== IWS1, IWS1, SUPT6H interacting protein, Bos taurus [E1BFW2] ==

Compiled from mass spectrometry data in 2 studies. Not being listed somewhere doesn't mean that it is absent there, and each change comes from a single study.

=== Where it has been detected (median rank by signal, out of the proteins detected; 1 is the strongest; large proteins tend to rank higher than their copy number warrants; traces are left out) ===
- MDBK cells  #1800 of 3100 (1 study)
- MDBK cells (Bos taurus with Caprine alphaherpesvirus 1)  #1800 of 3100 (1 study)
- testis  #3000 of 4400 (1 study)